**Plasma metabolites of people with asthma on inhaled fluticasone (negative-ion LC-MS)**

People with asthma gave EDTA plasma after two weeks of inhaled fluticasone propionate, an anti-inflammatory corticosteroid. The blood was held on ice for up to two hours before centrifugation. Polar metabolites were measured by reversed-phase LC-MS in negative-ion mode, which favours acids, sugars and other anionic compounds.

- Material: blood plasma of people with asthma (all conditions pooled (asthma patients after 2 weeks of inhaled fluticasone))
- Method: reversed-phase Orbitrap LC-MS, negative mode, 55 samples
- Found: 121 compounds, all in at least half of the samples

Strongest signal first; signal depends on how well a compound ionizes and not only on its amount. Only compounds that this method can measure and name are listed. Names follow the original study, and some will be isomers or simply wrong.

| rank | compound | seen in |
| --- | --- | --- |
| 1 | Glucose or Fructose | 55/55 |
| 2 | Lactic acid | 55/55 |
| 3 | Uric acid | 55/55 |
| 4 | 4-Methyl-2-oxopentanoic acid | 55/55 |
| 5 | Tryptophan | 55/55 |
| 6 | Hexose | 55/55 |
| 7 | 2-Hydroxyisobutyric acid | 55/55 |
| 8 | Glutamine | 55/55 |
| 9 | Taurine | 55/55 |
| 10 | Phosphocholine | 55/55 |
| 11 | Pyruvic acid | 55/55 |
| 12 | Histidine | 55/55 |
| 13 | Pyroglutamic acid | 55/55 |
| 14 | Malic acid | 55/55 |
| 15 | Tyrosine | 55/55 |
| 16 | Citrulline | 55/55 |
| 17 | Pentose | 55/55 |
| 18 | Glutamic acid or N-Methylaspartic acid or O-Acetylserine | 55/55 |
| 19 | Threonine or Homoserine | 55/55 |
| 20 | Methionine | 55/55 |
| 21 | Glyceric acid | 55/55 |
| 22 | Citric acid | 55/55 |
| 23 | N-Acetylglycine | 55/55 |
| 24 | Glycodeoxycholic acid or Glycochenodeoxycholic acid | 55/55 |
| 25 | Succinic acid | 55/55 |
| 26 | LPE 20:4 | 55/55 |
| 27 | Catechol sulfate | 55/55 |
| 28 | LPC 18:1 | 55/55 |
| 29 | 6-Hydroxyhexanoic acid | 55/55 |
| 30 | Ascorbic acid | 55/55 |
| 31 | Isocitric acid | 55/55 |
| 32 | 3-(2-Hydroxyphenyl)propanoic acid | 55/55 |
| 33 | Allantoin | 55/55 |
| 34 | Valine | 55/55 |
| 35 | 3-Hydroxy-3-methylglutaric acid | 55/55 |
| 36 | N-Acetylserine or O-Acetylserine | 55/55 |
| 37 | Glycocholic acid | 55/55 |
| 38 | Aspartic acid | 55/55 |
| 39 | Gluconic acid or Gulonolactone | 55/55 |
| 40 | Creatine | 55/55 |
| 41 | LPE 18:1 | 55/55 |
| 42 | Glycoursodeoxycholic acid | 55/55 |
| 43 | 2-Hydroxyhippuric acid | 55/55 |
| 44 | Carnitine | 55/55 |
| 45 | N-Acetylmannosamine | 55/55 |
| 46 | Pantothenic acid | 55/55 |
| 47 | 3-Hydroxydecanoic acid | 55/55 |
| 48 | Arachidonic acid | 55/55 |
| 49 | Saccharic acid | 55/55 |
| 50 | Glycolic acid | 55/55 |
| 51 | Kynurenine | 55/55 |
| 52 | Cysteine | 55/55 |
| 53 | LPE 22:6 | 55/55 |
| 54 | Leucine | 55/55 |
| 55 | Serine | 55/55 |
| 56 | FA 22:6 | 55/55 |
| 57 | LPE 16:0 | 55/55 |
| 58 | 2-Hydroxyglutaric acid | 55/55 |
| 59 | Glucuronic acid or Glucuronolactone or Galacturonic acid | 55/55 |
| 60 | LPE 18:0 | 55/55 |
| 61 | N-Acetylneuraminic acid | 55/55 |
| 62 | Asparagine | 55/55 |
| 63 | 2,4-Dihydroxyacetophenone | 55/55 |
| 64 | N-Acetylserotonin | 55/55 |
| 65 | Isoleucine | 55/55 |
| 66 | N-Methylglutamic acid or 2-Aminoadipic acid | 55/55 |
| 67 | 4-Hydroxyphenylacetic acid | 55/55 |
| 68 | Linoleic acid | 55/55 |
| 69 | N-alpha-Acetyllysine | 55/55 |
| 70 | N-Formylmethionine | 55/55 |
| 71 | Sarcosine or beta-Alanine | 55/55 |
| 72 | N-Formylglycine | 55/55 |
| 73 | Taurodeoxycholic acid | 55/55 |
| 74 | 3-Methyladipic acid | 55/55 |
| 75 | Arginine | 55/55 |
| 76 | Cysteinesulfinic acid | 55/55 |
| 77 | Chenodeoxycholic acid or Deoxycholic acid | 55/55 |
| 78 | Mannitol | 55/55 |
| 79 | Guanidinoacetic acid | 55/55 |
| 80 | Azelaic acid | 55/55 |
| 81 | Citramalic acid | 55/55 |
| 82 | Urocanic acid | 55/55 |
| 83 | Vanilloylglycine | 55/55 |
| 84 | Kynurenic acid | 55/55 |
| 85 | S1P | 55/55 |
| 86 | Erythritol | 55/55 |
| 87 | 2-Deoxygalactose or Fructose or Glucose | 55/55 |
| 88 | Fumaric acid | 55/55 |
| 89 | Sulfoacetaldehyde | 55/55 |
| 90 | Taurocholic acid | 55/55 |
| 91 | 6-Phosphogluconic acid | 55/55 |
| 92 | LL-2,6-Diaminopimelic acid | 55/55 |
| 93 | 5-Hydroxytryptophan | 55/55 |
| 94 | Uracil | 55/55 |
| 95 | 3-Ureidopropionic acid | 55/55 |
| 96 | Ursodeoxycholic acid | 55/55 |
| 97 | Tartaric acid | 55/55 |
| 98 | 4-Acetamidobutanoic acid | 55/55 |
| 99 | Indoxyl sulfate | 55/55 |
| 100 | Xanthurenic acid | 55/55 |
| 101 | Cholic acid | 55/55 |
| 102 | 5-Aminolevulinic acid or 4-Hydroxyproline | 55/55 |
| 103 | Decanoic acid | 55/55 |
| 104 | Eicosapentaenoic acid | 55/55 |
| 105 | N-Acetylglutamic acid | 55/55 |
| 106 | S-Carboxymethylcysteine | 55/55 |
| 107 | Ferulic acid sulfate | 55/55 |
| 108 | Glycerol 2-phosphate or Glycerol 3-phosphate | 55/55 |
| 109 | Guanosine | 54/55 |
| 110 | Vanillylmandelic acid | 55/55 |
| 111 | Pyridoxamine | 55/55 |
| 112 | alpha-Linolenic acid | 54/55 |
| 113 | Bilirubin | 53/55 |
| 114 | ADP | 54/55 |
| 115 | Indole-3-acetic acid | 55/55 |
| 116 | Tauroursodeoxycholic acid | 55/55 |
| 117 | LPE P-18:1 | 55/55 |
| 118 | Pyridoxal | 55/55 |
| 119 | 3-Hydroxykynurenine | 54/55 |
| 120 | 4-Guanidinobutanoic acid | 55/55 |
| 121 | Ferulic acid | 55/55 |

Glucose, lactate and uric acid dominate, followed by organic acids of central metabolism such as pyruvate, malate, citrate and succinate, as expected for negative-ion detection of plasma. Lactate can rise ex vivo while whole blood waits before centrifugation, so its level partly reflects handling. Conjugated bile acids, lysophospholipids and free polyunsaturated fatty acids such as arachidonic acid and docosahexaenoic acid are also detected.